== NCU08034 (Small nuclear ribonucleoprotein U), Neurospora crassa ==

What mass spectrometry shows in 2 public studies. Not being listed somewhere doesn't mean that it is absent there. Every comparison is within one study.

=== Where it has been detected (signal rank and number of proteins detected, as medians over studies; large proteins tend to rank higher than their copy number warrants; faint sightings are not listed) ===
conidia; no. 930 of 3600 (1 study)
mycelium; no. 1800 of 3600 (1 study)
cultured cells; no. 2300 of 3600 (1 study)